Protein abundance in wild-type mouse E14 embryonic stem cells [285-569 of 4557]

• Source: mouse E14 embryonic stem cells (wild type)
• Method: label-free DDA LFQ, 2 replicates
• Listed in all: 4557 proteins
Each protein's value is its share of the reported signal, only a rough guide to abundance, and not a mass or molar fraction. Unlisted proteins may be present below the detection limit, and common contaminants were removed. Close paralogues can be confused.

| Rank | Gene | Protein name | Amount (%) |
| --- | --- | --- | --- |
| 285 | Rps13 | Small ribosomal subunit protein uS15 | 0.061 |
| 286 | Shmt1 | Serine hydroxymethyltransferase, cytosolic | 0.061 |
| 287 | Sfn | 14-3-3 protein sigma | 0.061 |
| 288 | Rps5 | Small ribosomal subunit protein uS7 | 0.061 |
| 289 | Iars1 | Isoleucine--tRNA ligase, cytoplasmic | 0.061 |
| 290 | Prpf8 | Pre-mRNA-processing-splicing factor 8 | 0.061 |
| 291 | Nutf2 | Nuclear transport factor 2 | 0.061 |
| 292 | Hsph1 | Heat shock protein 105 kDa | 0.061 |
| 293 | H1-4 | Histone H1.4 | 0.061 |
| 294 | Pdcd11 | Protein RRP5 homolog | 0.06 |
| 295 | Myl6 | Myosin light polypeptide 6 | 0.06 |
| 296 | Fbl | rRNA 2'-O-methyltransferase fibrillarin | 0.06 |
| 297 | Hnrnph1 | Heterogeneous nuclear ribonucleoprotein H | 0.06 |
| 298 | Cse1l | Exportin-2 | 0.06 |
| 299 | Ddx1 | ATP-dependent RNA helicase DDX1 | 0.06 |
| 300 | Pcbp2 | Poly(rC)-binding protein 2 | 0.06 |
| 301 | Mcm5 | DNA replication licensing factor MCM5 | 0.06 |
| 302 | Tardbp | TAR DNA-binding protein 43 | 0.06 |
| 303 | Upp1 | Uridine phosphorylase 1 | 0.059 |
| 304 | Psma2 | Proteasome subunit alpha type-2 | 0.058 |
| 305 | Ptges3 | Prostaglandin E synthase 3 | 0.058 |
| 306 | Msh6 | DNA mismatch repair protein Msh6 | 0.058 |
| 307 | Atox1 | Copper transport protein ATOX1 | 0.058 |
| 308 | Ywhab | 14-3-3 protein beta/alpha | 0.058 |
| 309 | Smarca5 | SWI/SNF-related matrix-associated actin-dependent regulator of chromatin subfamily A member 5 | 0.058 |
| 310 | Nap1l4 | Nucleosome assembly protein 1-like 4 | 0.058 |
| 311 | Psmd7 | 26S proteasome non-ATPase regulatory subunit 7 | 0.058 |
| 312 | Sf3b3 | Splicing factor 3B subunit 3 | 0.057 |
| 313 | Asns | Asparagine synthetase [glutamine-hydrolyzing] | 0.057 |
| 314 | Rpl21 | Large ribosomal subunit protein eL21 | 0.057 |
| 315 | Umps | Uridine 5'-monophosphate synthase | 0.056 |
| 316 | Mdh1 | Malate dehydrogenase, cytoplasmic | 0.056 |
| 317 | Ranbp2 | E3 SUMO-protein ligase RanBP2 | 0.056 |
| 318 | Eif3l | Eukaryotic translation initiation factor 3 subunit L | 0.056 |
| 319 | Rpl34 | Large ribosomal subunit protein eL34 | 0.056 |
| 320 | Hk2 | Hexokinase-2 | 0.056 |
| 321 | Nop2 | Probable 28S rRNA (cytosine-C(5))-methyltransferase | 0.055 |
| 322 | Msn | Moesin | 0.055 |
| 323 | Lrrc59 | Leucine-rich repeat-containing protein 59 | 0.055 |
| 324 | Chd4 | Chromodomain-helicase-DNA-binding protein 4 | 0.055 |
| 325 | Atp2a2 | Sarcoplasmic/endoplasmic reticulum calcium ATPase 2 | 0.055 |
| 326 | Aco2 | Aconitate hydratase, mitochondrial | 0.055 |
| 327 | Psmc2 | 26S proteasome regulatory subunit 7 | 0.055 |
| 328 | Taldo1 | Transaldolase | 0.055 |
| 329 | Ppib | Peptidyl-prolyl cis-trans isomerase B | 0.055 |
| 330 | Park7 | Parkinson disease protein 7 homolog | 0.055 |
| 331 | Matr3 | Matrin-3 | 0.054 |
| 332 | Psmd1 | 26S proteasome non-ATPase regulatory subunit 1 | 0.054 |
| 333 | Krt18 | Keratin, type I cytoskeletal 18 | 0.054 |
| 334 | Skp1 | S-phase kinase-associated protein 1 | 0.054 |
| 335 | Gspt1 | Eukaryotic peptide chain release factor GTP-binding subunit ERF3A | 0.054 |
| 336 | Eif4g1 | Eukaryotic translation initiation factor 4 gamma 1 | 0.054 |
| 337 | Eif2s1 | Eukaryotic translation initiation factor 2 subunit 1 | 0.054 |
| 338 | Vdac2 | Non-selective voltage-gated ion channel VDAC2 | 0.054 |
| 339 | Yars1 | Tyrosine--tRNA ligase, cytoplasmic | 0.054 |
| 340 | Ywhah | 14-3-3 protein eta | 0.053 |
| 341 | Mat2a | S-adenosylmethionine synthase isoform type-2 | 0.053 |
| 342 | Psmd3 | 26S proteasome non-ATPase regulatory subunit 3 | 0.053 |
| 343 | Sf3a1 | Splicing factor 3A subunit 1 | 0.053 |
| 344 | Rpl38 | Large ribosomal subunit protein eL38 | 0.053 |
| 345 | G3bp1 | Ras GTPase-activating protein-binding protein 1 | 0.052 |
| 346 | Bzw1 | Basic leucine zipper and W2 domain-containing protein 1 | 0.052 |
| 347 | Dnaja2 | DnaJ homolog subfamily A member 2 | 0.052 |
| 348 | Alyref | THO complex subunit 4 | 0.052 |
| 349 | Smarcc1 | SWI/SNF complex subunit SMARCC1 | 0.052 |
| 350 | Srm | Spermidine synthase | 0.052 |
| 351 | Gars1 | Glycine--tRNA ligase | 0.052 |
| 352 | Hdlbp | Vigilin | 0.052 |
| 353 | Cnn3 | Calponin-3 | 0.051 |
| 354 | Fus | RNA-binding protein FUS | 0.051 |
| 355 | Erh | Enhancer of rudimentary homolog | 0.051 |
| 356 | Sub1 | Activated RNA polymerase II transcriptional coactivator p15 | 0.051 |
| 357 | Vars1 | Valine--tRNA ligase | 0.051 |
| 358 | Cbx1 | Chromobox protein homolog 1 | 0.051 |
| 359 | Ahsa1 | Activator of 90 kDa heat shock protein ATPase homolog 1 | 0.05 |
| 360 | Sumo2 | Small ubiquitin-related modifier 2 | 0.05 |
| 361 | Tmpo | Lamina-associated polypeptide 2, isoforms beta/delta/epsilon/gamma | 0.05 |
| 362 | Slc3a2 | Amino acid transporter heavy chain SLC3A2 | 0.05 |
| 363 | Psmc5 | 26S proteasome regulatory subunit 8 | 0.049 |
| 364 | Cad | Multifunctional protein CAD | 0.049 |
| 365 | Cul4b | Cullin-4B | 0.049 |
| 366 | Eif3i | Eukaryotic translation initiation factor 3 subunit I | 0.049 |
| 367 | H3-5 | Histone H3.3C | 0.049 |
| 368 | Ddx39a | ATP-dependent RNA helicase DDX39A | 0.048 |
| 369 | Psip1 | PC4 and SFRS1-interacting protein | 0.048 |
| 370 | Hspb1 | Heat shock protein beta-1 | 0.048 |
| 371 | Aldh2 | Aldehyde dehydrogenase, mitochondrial | 0.048 |
| 372 | Cap1 | Adenylyl cyclase-associated protein 1 | 0.048 |
| 373 | Snd1 | Staphylococcal nuclease domain-containing protein 1 | 0.048 |
| 374 | Mif | Macrophage migration inhibitory factor | 0.048 |
| 375 | Sae1 | SUMO-activating enzyme subunit 1 | 0.048 |
| 376 | Thop1 | Thimet oligopeptidase | 0.047 |
| 377 | Tufm | Elongation factor Tu, mitochondrial | 0.047 |
| 378 | Tln1 | Talin-1 | 0.047 |
| 379 | Eif3d | Eukaryotic translation initiation factor 3 subunit D | 0.047 |
| 380 | Ktn1 | Kinectin 1 | 0.047 |
| 381 | H3c1 | Histone H3.1 | 0.047 |
| 382 | Rpl19 | Large ribosomal subunit protein eL19 | 0.047 |
| 383 | Atp1a1 | Sodium/potassium-transporting ATPase subunit alpha-1 | 0.046 |
| 384 | Mki67 | Proliferation marker protein Ki-67 | 0.046 |
| 385 | Snrnp200 | U5 small nuclear ribonucleoprotein 200 kDa helicase | 0.046 |
| 386 | Ddx18 | ATP-dependent RNA helicase DDX18 | 0.045 |
| 387 | Pdia6 | Protein disulfide-isomerase A6 | 0.045 |
| 388 | Ruvbl2 | RuvB-like 2 | 0.045 |
| 389 | Psma4 | Proteasome subunit alpha type-4 | 0.045 |
| 390 | Bclaf1 | Bcl-2-associated transcription factor 1 | 0.045 |
| 391 | Sf3b2 | Splicing factor 3B subunit 2 | 0.045 |
| 392 | Prpf19 | Pre-mRNA-processing factor 19 | 0.044 |
| 393 | Mcm2 | DNA replication licensing factor MCM2 | 0.044 |
| 394 | Sfpq | Splicing factor, proline- and glutamine-rich | 0.044 |
| 395 | Eif2a | Eukaryotic translation initiation factor 2A | 0.044 |
| 396 | Rps10 | Small ribosomal subunit protein eS10 | 0.044 |
| 397 | Hyou1 | Hypoxia up-regulated protein 1 | 0.044 |
| 398 | Eif3j2 | Eukaryotic translation initiation factor 3 subunit J-B | 0.044 |
| 399 | Rtcb | RNA-splicing ligase RtcB homolog | 0.043 |
| 400 | U2af2 | Splicing factor U2AF 65 kDa subunit | 0.043 |
| 401 | Thrap3 | Thyroid hormone receptor-associated protein 3 | 0.043 |
| 402 | Srsf1 | Serine/arginine-rich splicing factor 1 | 0.042 |
| 403 | Psmd13 | 26S proteasome non-ATPase regulatory subunit 13 | 0.042 |
| 404 | Rpl31 | Large ribosomal subunit protein eL31 | 0.042 |
| 405 | Uqcrc2 | Cytochrome b-c1 complex subunit 2, mitochondrial | 0.042 |
| 406 | G3bp2 | Ras GTPase-activating protein-binding protein 2 | 0.042 |
| 407 | Numa1 | Nuclear mitotic apparatus protein 1 | 0.042 |
| 408 | Fxr1 | RNA-binding protein FXR1 | 0.042 |
| 409 | Macf1 | Microtubule-actin cross-linking factor 1 | 0.042 |
| 410 | Tceb1 | Transcription elongation factor B polypeptide 1 | 0.042 |
| 411 | Gtpbp4 | GTP-binding protein 4 | 0.042 |
| 412 | Cdk1 | Cyclin-dependent kinase 1 | 0.041 |
| 413 | Ola1 | Obg-like ATPase 1 | 0.041 |
| 414 | Ssrp1 | FACT complex subunit SSRP1 | 0.041 |
| 415 | Rbmxl1 | RNA binding motif protein, X-linked-like-1 | 0.041 |
| 416 | Farsa | Phenylalanine--tRNA ligase alpha subunit | 0.041 |
| 417 | Puf60 | Poly(U)-binding-splicing factor PUF60 | 0.041 |
| 418 | Abcf2 | ATP-binding cassette sub-family F member 2 | 0.041 |
| 419 | Smc3 | Structural maintenance of chromosomes protein 3 | 0.041 |
| 420 | Etfa | Electron transfer flavoprotein subunit alpha, mitochondrial | 0.041 |
| 421 | Immt | MICOS complex subunit Mic60 | 0.04 |
| 422 | Rpl36a | Large ribosomal subunit protein eL42 | 0.04 |
| 423 | Rangap1 | Ran GTPase-activating protein 1 | 0.04 |
| 424 | Khsrp | Far upstream element-binding protein 2 | 0.04 |
| 425 | Api5 | Apoptosis inhibitor 5 | 0.04 |
| 426 | Got1 | Aspartate aminotransferase, cytoplasmic | 0.04 |
| 427 | Cox4i1 | Cytochrome c oxidase subunit 4 isoform 1, mitochondrial | 0.04 |
| 428 | Sugt1 | Protein SGT1 homolog | 0.039 |
| 429 | Cdc5l | Cell division cycle 5-like protein | 0.039 |
| 430 | Dars1 | Aspartate--tRNA ligase, cytoplasmic | 0.039 |
| 431 | Mcm7 | DNA replication licensing factor MCM7 | 0.038 |
| 432 | Rpl37a | Large ribosomal subunit protein eL43 | 0.038 |
| 433 | Psmb7 | Proteasome subunit beta type-7 | 0.038 |
| 434 | Hprt1 | Hypoxanthine-guanine phosphoribosyltransferase | 0.038 |
| 435 | Top1 | DNA topoisomerase 1 | 0.038 |
| 436 | Ezr | Ezrin | 0.038 |
| 437 | Slc25a4 | ADP/ATP translocase 1 | 0.038 |
| 438 | Snrpd2 | Small nuclear ribonucleoprotein Sm D2 | 0.038 |
| 439 | Ptma | Prothymosin alpha | 0.038 |
| 440 | Srrm2 | Serine/arginine repetitive matrix protein 2 | 0.038 |
| 441 | Phb2 | Prohibitin-2 | 0.038 |
| 442 | Psmc4 | 26S proteasome regulatory subunit 6B | 0.038 |
| 443 | Eif4g2 | Eukaryotic translation initiation factor 4 gamma 2 | 0.038 |
| 444 | Strap | Serine-threonine kinase receptor-associated protein | 0.038 |
| 445 | Serpinh1 | Serpin H1 | 0.038 |
| 446 | Prdx4 | Peroxiredoxin-4 | 0.038 |
| 447 | Brix1 | Ribosome biogenesis protein BRX1 homolog | 0.038 |
| 448 | U2af1 | Splicing factor U2AF 35 kDa subunit | 0.037 |
| 449 | Nmt1 | Glycylpeptide N-tetradecanoyltransferase 1 | 0.037 |
| 450 | Vdac3 | Non-selective voltage-gated ion channel VDAC3 | 0.037 |
| 451 | Sarnp | SAP domain-containing ribonucleoprotein | 0.037 |
| 452 | Eif5b | Eukaryotic translation initiation factor 5B | 0.037 |
| 453 | Naa50 | N-alpha-acetyltransferase 50 | 0.037 |
| 454 | Hdac1 | Histone deacetylase 1 | 0.037 |
| 455 | Uchl3 | Ubiquitin carboxyl-terminal hydrolase isozyme L3 | 0.037 |
| 456 | Rpl28 | Large ribosomal subunit protein eL28 | 0.036 |
| 457 | Tpm1 | Tropomyosin 1, alpha | 0.036 |
| 458 | Atp5pd | ATP synthase peripheral stalk subunit d, mitochondrial | 0.036 |
| 459 | Eif3e | Eukaryotic translation initiation factor 3 subunit E | 0.036 |
| 460 | Csde1 | Cold shock domain-containing protein E1 | 0.036 |
| 461 | Plec | Plectin | 0.036 |
| 462 | Nedd4 | E3 ubiquitin-protein ligase NEDD4 | 0.036 |
| 463 | Eif3h | Eukaryotic translation initiation factor 3 subunit H | 0.036 |
| 464 | Rrm1 | Ribonucleoside-diphosphate reductase large subunit | 0.036 |
| 465 | Ppm1g | Protein phosphatase 1G | 0.036 |
| 466 | Usp7 | Ubiquitin carboxyl-terminal hydrolase | 0.036 |
| 467 | Rbm3 | RNA-binding protein 3 | 0.036 |
| 468 | Fh | Fumarate hydratase, mitochondrial | 0.036 |
| 469 | Ubtf | Nucleolar transcription factor 1 | 0.036 |
| 470 | Rtn4 | Reticulon-4 | 0.036 |
| 471 | Naa15 | N-alpha-acetyltransferase 15, NatA auxiliary subunit | 0.036 |
| 472 | Mdn1 | Midasin | 0.036 |
| 473 | Cops4 | COP9 signalosome complex subunit 4 | 0.035 |
| 474 | Usp14 | Ubiquitin carboxyl-terminal hydrolase 14 | 0.035 |
| 475 | Rps27l | Small ribosomal subunit protein eS27-like | 0.035 |
| 476 | Pabpc4 | Polyadenylate-binding protein | 0.035 |
| 477 | Npepps | Puromycin-sensitive aminopeptidase | 0.035 |
| 478 | Ldhb | L-lactate dehydrogenase B chain | 0.035 |
| 479 | Septin7 | Septin-7 | 0.035 |
| 480 | Idh3a | Isocitrate dehydrogenase | 0.035 |
| 481 | Snrpd1 | Small nuclear ribonucleoprotein Sm D1 | 0.035 |
| 482 | Nme1 | Nucleoside diphosphate kinase A | 0.035 |
| 483 | Eif3m | Eukaryotic translation initiation factor 3 subunit M | 0.035 |
| 484 | Smc2 | Structural maintenance of chromosomes protein 2 | 0.035 |
| 485 | Lin28a | Protein lin-28 homolog A | 0.034 |
| 486 | Dpy30 | Protein dpy-30 homolog | 0.034 |
| 487 | Srsf3 | Serine/arginine-rich splicing factor 3 | 0.034 |
| 488 | Shmt2 | Serine hydroxymethyltransferase, mitochondrial | 0.034 |
| 489 | Snu13 | NHP2-like protein 1 | 0.034 |
| 490 | Dnaja1 | DnaJ homolog subfamily A member 1 | 0.034 |
| 491 | Ube2i | SUMO-conjugating enzyme UBC9 | 0.034 |
| 492 | Calu | Calumenin | 0.034 |
| 493 | Smc4 | Structural maintenance of chromosomes protein | 0.034 |
| 494 | Pes1 | Pescadillo homolog | 0.034 |
| 495 | Psma1 | Proteasome subunit alpha type-1 | 0.033 |
| 496 | Sf3a3 | Splicing factor 3A subunit 3 | 0.033 |
| 497 | Psma6 | Proteasome subunit alpha type-6 | 0.033 |
| 498 | Rif1 | Telomere-associated protein RIF1 | 0.033 |
| 499 | Uqcrc1 | Cytochrome b-c1 complex subunit 1, mitochondrial | 0.033 |
| 500 | Adss2 | Adenylosuccinate synthetase isozyme 2 | 0.033 |
| 501 | Actl6a | Actin-like protein 6A | 0.033 |
| 502 | Tjp2 | Tight junction protein ZO-2 | 0.033 |
| 503 | Sdha | Succinate dehydrogenase [ubiquinone] flavoprotein subunit, mitochondrial | 0.033 |
| 504 | Cdc37 | Hsp90 co-chaperone Cdc37 | 0.033 |
| 505 | Blmh | Bleomycin hydrolase | 0.033 |
| 506 | Ppp1cc | Serine/threonine-protein phosphatase PP1-gamma catalytic subunit | 0.032 |
| 507 | Lyar | Cell growth-regulating nucleolar protein | 0.032 |
| 508 | Farsb | Phenylalanine--tRNA ligase beta subunit | 0.032 |
| 509 | Fubp1 | Far upstream element-binding protein 1 | 0.032 |
| 510 | Rps27 | 40S ribosomal protein S27 | 0.032 |
| 511 | Sod2 | Superoxide dismutase [Mn], mitochondrial | 0.032 |
| 512 | Vcl | Vinculin | 0.032 |
| 513 | Gsta4 | Glutathione S-transferase A4 | 0.032 |
| 514 | Mtrex | Exosome RNA helicase MTR4 | 0.032 |
| 515 | Cfdp1 | Craniofacial development protein 1 | 0.032 |
| 516 | Tars1 | Threonine--tRNA ligase 1, cytoplasmic | 0.032 |
| 517 | Fdps | Farnesyl pyrophosphate synthase | 0.032 |
| 518 | Atp5po | ATP synthase peripheral stalk subunit OSCP, mitochondrial | 0.031 |
| 519 | Nars | Asparagine--tRNA ligase, cytoplasmic | 0.031 |
| 520 | Gnl3 | Guanine nucleotide-binding protein-like 3 | 0.031 |
| 521 | Rab1b | Ras-related protein Rab-1B | 0.031 |
| 522 | Mthfd1l | Monofunctional C1-tetrahydrofolate synthase, mitochondrial | 0.031 |
| 523 | Smc1a | Structural maintenance of chromosomes protein 1A | 0.031 |
| 524 | Eif1ax | Eukaryotic translation initiation factor 1A, X-chromosomal | 0.031 |
| 525 | Aimp2 | Aminoacyl tRNA synthase complex-interacting multifunctional protein 2 | 0.031 |
| 526 | Tagln2 | Transgelin-2 | 0.031 |
| 527 | Nup93 | Nuclear pore complex protein Nup93 | 0.031 |
| 528 | Nolc1 | Nucleolar and coiled-body phosphoprotein 1 | 0.031 |
| 529 | Ftsj3 | pre-rRNA 2'-O-ribose RNA methyltransferase FTSJ3 | 0.031 |
| 530 | Ube2n | Ubiquitin-conjugating enzyme E2 N | 0.031 |
| 531 | Aprt | Adenine phosphoribosyltransferase | 0.031 |
| 532 | Tnpo1 | Transportin-1 | 0.031 |
| 533 | Snrpd3 | Small nuclear ribonucleoprotein Sm D3 | 0.031 |
| 534 | Eif3g | Eukaryotic translation initiation factor 3 subunit G | 0.03 |
| 535 | Tfrc | Transferrin receptor protein 1 | 0.03 |
| 536 | Mapre1 | Microtubule-associated protein RP/EB family member 1 | 0.03 |
| 537 | Eif5 | Eukaryotic translation initiation factor 5 | 0.03 |
| 538 | Fkbp1a | Peptidyl-prolyl cis-trans isomerase FKBP1A | 0.03 |
| 539 | Txnl1 | Thioredoxin-like protein 1 | 0.03 |
| 540 | Trap1 | Heat shock protein 75 kDa, mitochondrial | 0.03 |
| 541 | Tcea1 | Transcription elongation factor A protein 1 | 0.03 |
| 542 | Ckap5 | Cytoskeleton-associated protein 5 | 0.03 |
| 543 | Phgdh | D-3-phosphoglycerate dehydrogenase | 0.03 |
| 544 | Lig1 | DNA ligase 1 | 0.03 |
| 545 | Lgals1 | Galectin-1 | 0.03 |
| 546 | H1-3 | Histone H1.3 | 0.03 |
| 547 | Cars1 | Cysteine--tRNA ligase, cytoplasmic | 0.03 |
| 548 | Atxn2l | Ataxin-2-like protein | 0.03 |
| 549 | Pfdn2 | Prefoldin subunit 2 | 0.03 |
| 550 | Mrto4 | mRNA turnover protein 4 homolog | 0.03 |
| 551 | Taf15 | RNA-binding protein FUS | 0.03 |
| 552 | Adsl | Adenylosuccinate lyase | 0.029 |
| 553 | Capza2 | F-actin-capping protein subunit alpha-2 | 0.029 |
| 554 | Prep | Prolyl endopeptidase | 0.029 |
| 555 | Psme3 | Proteasome activator complex subunit 3 | 0.029 |
| 556 | Aimp1 | Aminoacyl tRNA synthase complex-interacting multifunctional protein 1 | 0.029 |
| 557 | Dnajc8 | DnaJ homolog subfamily C member 8 | 0.029 |
| 558 | Mars1 | Methionine--tRNA ligase, cytoplasmic | 0.029 |
| 559 | Tcof1 | Treacle protein | 0.029 |
| 560 | Glod4 | Glyoxalase domain-containing protein 4 | 0.029 |
| 561 | Prpf40a | Pre-mRNA-processing factor 40 homolog A | 0.029 |
| 562 | Psmc1 | 26S proteasome regulatory subunit 4 | 0.029 |
| 563 | Dbi | Acyl-CoA-binding protein | 0.029 |
| 564 | Rpa1 | Replication protein A 70 kDa DNA-binding subunit | 0.028 |
| 565 | Ap2b1 | AP-2 complex subunit beta | 0.028 |
| 566 | Psmc6 | 26S proteasome regulatory subunit 10B | 0.028 |
| 567 | Gsr | Glutathione reductase, mitochondrial | 0.028 |
| 568 | Pdap1 | 28 kDa heat- and acid-stable phosphoprotein | 0.028 |
| 569 | Snrnp70 | U1 small nuclear ribonucleoprotein 70 kDa | 0.028 |